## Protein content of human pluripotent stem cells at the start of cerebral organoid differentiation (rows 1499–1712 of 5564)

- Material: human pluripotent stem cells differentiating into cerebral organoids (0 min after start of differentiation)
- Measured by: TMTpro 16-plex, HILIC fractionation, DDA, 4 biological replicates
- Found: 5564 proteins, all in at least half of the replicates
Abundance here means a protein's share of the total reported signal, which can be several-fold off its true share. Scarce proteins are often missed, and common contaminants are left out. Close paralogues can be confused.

| gene | description | amount (ppm) |
| --- | --- | --- |
| BTAF1 | TATA-binding protein-associated factor 172 | 170 |
| GSTM2 | Glutathione S-transferase Mu 2 | 170 |
| WDR5 | WD repeat-containing protein 5 | 170 |
| WBP11 | WW domain-binding protein 11 | 170 |
| YTHDF3 | YTH domain-containing family protein 3 | 170 |
| AP3M1 | AP-3 complex subunit mu-1 | 170 |
| ASMTL | Probable bifunctional dTTP/UTP pyrophosphatase/methyltransferase protein | 170 |
| FLOT1 | Flotillin-1 | 170 |
| NUCB2 | Nucleobindin-2 | 170 |
| TCEA1 | Transcription elongation factor A protein 1 | 170 |
| MAP2 | Microtubule-associated protein 2 | 170 |
| STRN4 | Striatin-4 | 170 |
| GLB1 | Beta-galactosidase | 170 |
| UBLCP1 | Ubiquitin-like domain-containing CTD phosphatase 1 | 170 |
| BRF1 | Transcription factor IIIB 90 kDa subunit | 170 |
| EIF1AX/EIF1AY | Eukaryotic translation initiation factor 1A, X-chromosomal | 170 |
| CDC42BPB | Serine/threonine-protein kinase MRCK beta | 170 |
| CERT1 | Ceramide transfer protein | 170 |
| LONP1 | Lon protease homolog, mitochondrial | 170 |
| CCNA2 | Cyclin-A2 | 170 |
| THUMPD3 | tRNA (guanine(6)-N(2))-methyltransferase THUMP3 | 170 |
| OXSR1 | Serine/threonine-protein kinase OSR1 | 170 |
| OXCT1 | Succinyl-CoA:3-ketoacid coenzyme A transferase 1, mitochondrial | 170 |
| APRT | Adenine phosphoribosyltransferase | 170 |
| PPP3CA | Protein phosphatase 3 catalytic subunit alpha | 170 |
| NOP53 | Ribosome biogenesis protein NOP53 | 170 |
| EHD4 | EH domain-containing protein 4 | 170 |
| EIF4A2 | Eukaryotic initiation factor 4A-II | 170 |
| ZC3H4 | Zinc finger CCCH domain-containing protein 4 | 170 |
| PPIL4 | Peptidyl-prolyl cis-trans isomerase-like 4 | 170 |
| NDUFA9 | NADH dehydrogenase [ubiquinone] 1 alpha subcomplex subunit 9, mitochondrial | 170 |
| FABP3 | Fatty acid-binding protein, heart | 170 |
| TKFC | Triokinase/FMN cyclase | 170 |
| SFXN1 | Sideroflexin-1 | 170 |
| ACP1 | Low molecular weight phosphotyrosine protein phosphatase | 170 |
| GPHN | Gephyrin | 170 |
| ECI2 | Enoyl-CoA delta isomerase 2 | 170 |
| UFD1 | Ubiquitin recognition factor in ER-associated degradation protein 1 | 170 |
| TNPO3 | Transportin-3 | 170 |
| FTO | Alpha-ketoglutarate-dependent dioxygenase FTO | 170 |
| CRYZ | Quinone oxidoreductase | 170 |
| RAP1GDS1 | Rap1 GTPase-GDP dissociation stimulator 1 | 170 |
| UBE2K | Ubiquitin-conjugating enzyme E2 K | 170 |
| IST1 | IST1 homolog | 170 |
| AGO2 | Protein argonaute-2 | 170 |
| MANBA | Beta-mannosidase | 170 |
| TBCD | Tubulin-specific chaperone D | 170 |
| GRIPAP1 | GRIP1-associated protein 1 | 170 |
| ACADSB | Short/branched chain specific acyl-CoA dehydrogenase, mitochondrial | 170 |
| GTPBP1 | GTP-binding protein 1 | 170 |
| TBL1XR1 | F-box-like/WD repeat-containing protein TBL1XR1 | 170 |
| UBXN1 | UBX domain-containing protein 1 | 170 |
| TMOD3 | Tropomodulin-3 | 170 |
| SRI | Sorcin | 170 |
| CYP51A1 | Lanosterol 14-alpha demethylase | 170 |
| IPO11 | Importin-11 | 170 |
| FHL1 | Four and a half LIM domains protein 1 | 170 |
| CDK11B/CDK11A | Cyclin-dependent kinase 11B | 170 |
| TDP1 | Tyrosyl-DNA phosphodiesterase 1 | 170 |
| SLC25A6 | ADP/ATP translocase 3 | 170 |
| TMSB4X | Thymosin beta-4 | 170 |
| MAP2K1 | Dual specificity mitogen-activated protein kinase kinase 1 | 170 |
| GAPVD1 | GTPase-activating protein and VPS9 domain-containing protein 1 | 170 |
| HINT1 | Adenosine 5'-monophosphoramidase HINT1 | 160 |
| GDI1 | Rab GDP dissociation inhibitor alpha | 160 |
| ZC3H14 | Zinc finger CCCH domain-containing protein 14 | 160 |
| ARPC5 | Actin-related protein 2/3 complex subunit 5 | 160 |
| XPO4 | Exportin-4 | 160 |
| KIF2A | Kinesin-like protein KIF2A | 160 |
| DNAJB6 | DnaJ homolog subfamily B member 6 | 160 |
| NACC1 | Nucleus accumbens-associated protein 1 | 160 |
| PRRC2A | Protein PRRC2A | 160 |
| PPP6C | Serine/threonine-protein phosphatase 6 catalytic subunit | 160 |
| MYG1 | MYG1 exonuclease | 160 |
| SEC23B | Protein transport protein Sec23B | 160 |
| SPC25 | Kinetochore protein Spc25 | 160 |
| ARHGAP35 | Rho GTPase-activating protein 35 | 160 |
| ANXA11 | Annexin A11 | 160 |
| SF3B6 | Splicing factor 3B subunit 6 | 160 |
| TIMELESS | Protein timeless homolog | 160 |
| AKR7A2 | Aflatoxin B1 aldehyde reductase member 2 | 160 |
| IVD | Isovaleryl-CoA dehydrogenase, mitochondrial | 160 |
| PIN4 | Peptidyl-prolyl cis-trans isomerase NIMA-interacting 4 | 160 |
| TTK | Dual specificity protein kinase TTK | 160 |
| TTC1 | Tetratricopeptide repeat protein 1 | 160 |
| GNL3 | Guanine nucleotide-binding protein-like 3 | 160 |
| RAB5C | Ras-related protein Rab-5C | 160 |
| RAB35 | Ras-related protein Rab-35 | 160 |
| ZNF512 | Zinc finger protein 512 | 160 |
| UTP4 | U3 small nucleolar RNA-associated protein 4 homolog | 160 |
| ARPC5L | Actin-related protein 2/3 complex subunit 5-like protein | 160 |
| TRNT1 | CCA tRNA nucleotidyltransferase 1, mitochondrial | 160 |
| PUS1 | Pseudouridylate synthase 1 homolog | 160 |
| CSTF2 | Cleavage stimulation factor subunit 2 | 160 |
| PPP1R8 | Nuclear inhibitor of protein phosphatase 1 | 160 |
| TRRAP | Transformation/transcription domain-associated protein | 160 |
| SNX27 | Sorting nexin-27 | 160 |
| GMFB | Glia maturation factor beta | 160 |
| SPAG7 | Sperm-associated antigen 7 | 160 |
| AP1M1 | AP-1 complex subunit mu-1 | 160 |
| NAPA | Alpha-soluble NSF attachment protein | 160 |
| ERC1 | ELKS/Rab6-interacting/CAST family member 1 | 160 |
| PRKACA | cAMP-dependent protein kinase catalytic subunit alpha | 160 |
| SELENBP1 | Methanethiol oxidase | 160 |
| DRG2 | Developmentally-regulated GTP-binding protein 2 | 160 |
| ACTR2 | Actin-related protein 2 | 160 |
| RBPMS | RNA-binding protein with multiple splicing | 160 |
| NCAPG | Condensin complex subunit 3 | 160 |
| PSME2 | Proteasome activator complex subunit 2 | 160 |
| RNF40 | E3 ubiquitin-protein ligase BRE1B | 160 |
| CNN2 | Calponin-2 | 160 |
| PNKP | Bifunctional polynucleotide phosphatase/kinase | 160 |
| ETFA | Electron transfer flavoprotein subunit alpha, mitochondrial | 160 |
| MRPL37 | Large ribosomal subunit protein mL37 | 160 |
| MTDH | Protein LYRIC | 160 |
| SMAD4 | Mothers against decapentaplegic homolog 4 | 160 |
| SCAF8 | SR-related and CTD-associated factor 8 | 160 |
| RBM34 | RNA-binding protein 34 | 160 |
| PPM1B | Protein phosphatase 1B | 160 |
| CXADR | Coxsackievirus and adenovirus receptor | 160 |
| SEPTIN11 | Septin-11 | 160 |
| TICAM2/TMED7 | TIR domain-containing adapter molecule 2 | 160 |
| PGM2L1 | Glucose 1,6-bisphosphate synthase | 160 |
| BCAS2 | Pre-mRNA-splicing factor SPF27 | 160 |
| ESF1 | ESF1 homolog | 160 |
| PRPF31 | U4/U6 small nuclear ribonucleoprotein Prp31 | 160 |
| CYB5R2 | NADH-cytochrome b5 reductase 2 | 160 |
| ALYREF | THO complex subunit 4 | 160 |
| DDX54 | ATP-dependent RNA helicase DDX54 | 160 |
| PLK1 | Serine/threonine-protein kinase PLK1 | 160 |
| NPLOC4 | Nuclear protein localization protein 4 homolog | 160 |
| ATP5MG | ATP synthase F(0) complex subunit g, mitochondrial | 160 |
| GYG1 | Glycogenin-1 | 160 |
| NIBAN2 | Protein Niban 2 | 160 |
| WDR70 | WD repeat-containing protein 70 | 160 |
| DBNL | Drebrin-like protein | 160 |
| CHMP4A | Charged multivesicular body protein 4A | 160 |
| HSP90AB4P | Putative heat shock protein HSP 90-beta 4 | 160 |
| CCDC25 | Coiled-coil domain-containing protein 25 | 160 |
| DCUN1D1 | DCN1-like protein 1 | 160 |
| HDGFL3 | Hepatoma-derived growth factor-related protein 3 | 160 |
| NUP88 | Nuclear pore complex protein Nup88 | 160 |
| BLVRB | Flavin reductase (NADPH) | 160 |
| NMT1 | Glycylpeptide N-tetradecanoyltransferase 1 | 160 |
| LCOR | Ligand-dependent corepressor | 160 |
| LSM2 | U6 snRNA-associated Sm-like protein LSm2 | 160 |
| RBM12B | RNA-binding protein 12B | 150 |
| TTC27 | Tetratricopeptide repeat protein 27 | 150 |
| SPCS2 | Signal peptidase complex subunit 2 | 150 |
| NDUFA6 | NADH dehydrogenase [ubiquinone] 1 alpha subcomplex subunit 6 | 150 |
| RNH1 | Ribonuclease inhibitor | 150 |
| DCAKD | Dephospho-CoA kinase domain-containing protein | 150 |
| SEC61A1 | Protein transport protein Sec61 subunit alpha isoform 1 | 150 |
| PTGES3 | Prostaglandin E synthase 3 | 150 |
| MAP2K6 | Dual specificity mitogen-activated protein kinase kinase 6 | 150 |
| SLK | STE20-like serine/threonine-protein kinase | 150 |
| DPPA4 | Developmental pluripotency-associated protein 4 | 150 |
| MYDGF | Myeloid-derived growth factor | 150 |
| NUDCD2 | NudC domain-containing protein 2 | 150 |
| ANP32B | Acidic leucine-rich nuclear phosphoprotein 32 family member B | 150 |
| TRIM25 | E3 ubiquitin/ISG15 ligase TRIM25 | 150 |
| CAB39 | Calcium-binding protein 39 | 150 |
| MAK16 | Protein MAK16 homolog | 150 |
| DHCR7 | 7-dehydrocholesterol reductase | 150 |
| SCAF4 | SR-related and CTD-associated factor 4 | 150 |
| ATP5ME | ATP synthase F(0) complex subunit e, mitochondrial | 150 |
| IDH3A | Isocitrate dehydrogenase [NAD] subunit alpha, mitochondrial | 150 |
| BUB1B | Mitotic checkpoint serine/threonine-protein kinase BUB1 beta | 150 |
| FAM50A | Protein FAM50A | 150 |
| EMC7 | Endoplasmic reticulum membrane protein complex subunit 7 | 150 |
| F11R | Junctional adhesion molecule A | 150 |
| EXOC5 | Exocyst complex component 5 | 150 |
| RPF2 | Ribosome production factor 2 homolog | 150 |
| MAP2K2 | Dual specificity mitogen-activated protein kinase kinase 2 | 150 |
| PYM1 | Partner of Y14 and mago | 150 |
| EWSR1 | RNA-binding protein EWS | 150 |
| AHCTF1 | Protein ELYS | 150 |
| CDK2 | Cyclin-dependent kinase 2 | 150 |
| RAD21 | Double-strand-break repair protein rad21 homolog | 150 |
| ACOT13 | Acyl-coenzyme A thioesterase 13 | 150 |
| LAMC1 | Laminin subunit gamma-1 | 150 |
| GNB1 | Guanine nucleotide-binding protein G(I)/G(S)/G(T) subunit beta-1 | 150 |
| KPNA1 | Importin subunit alpha-5 | 150 |
| POGZ | Pogo transposable element with ZNF domain | 150 |
| YARS2 | Tyrosine--tRNA ligase, mitochondrial | 150 |
| ACYP1 | Acylphosphatase-1 | 150 |
| YAP1 | Transcriptional coactivator YAP1 | 150 |
| EEF1A2 | Elongation factor 1-alpha 2 | 150 |
| ADK | Adenosine kinase | 150 |
| ANAPC7 | Anaphase-promoting complex subunit 7 | 150 |
| XPNPEP1 | Xaa-Pro aminopeptidase 1 | 150 |
| SMPDL3B | Acid sphingomyelinase-like phosphodiesterase 3b | 150 |
| GBF1 | Golgi-specific brefeldin A-resistance guanine nucleotide exchange factor 1 | 150 |
| GGH | Gamma-glutamyl hydrolase | 150 |
| RAVER1 | Ribonucleoprotein PTB-binding 1 | 150 |
| KIF21A | Kinesin-like protein KIF21A | 150 |
| SEC24C | Protein transport protein Sec24C | 150 |
| DCAF7 | DDB1- and CUL4-associated factor 7 | 150 |
| MARK2 | Serine/threonine-protein kinase MARK2 | 150 |
| RPL19 | Large ribosomal subunit protein eL19 | 150 |
| STOM | Stomatin | 150 |
| RPL37 | Large ribosomal subunit protein eL37 | 150 |
| PMS1 | PMS1 protein homolog 1 | 150 |
| TM9SF4 | Transmembrane 9 superfamily member 4 | 150 |
| PPP2CA | Serine/threonine-protein phosphatase 2A catalytic subunit alpha isoform | 150 |
| MRPL13 | Large ribosomal subunit protein uL13m | 150 |
| HMGN5 | High mobility group nucleosome-binding domain-containing protein 5 | 150 |
| CCNB1 | G2/mitotic-specific cyclin-B1 | 150 |
| CHEK1 | Serine/threonine-protein kinase Chk1 | 150 |
| PYCR2 | Pyrroline-5-carboxylate reductase 2 | 150 |
| ENY2 | Transcription and mRNA export factor ENY2 | 150 |
| CTBP1 | C-terminal-binding protein 1 | 150 |
| SF3B4 | Splicing factor 3B subunit 4 | 150 |
| UBR7 | Putative E3 ubiquitin-protein ligase UBR7 | 150 |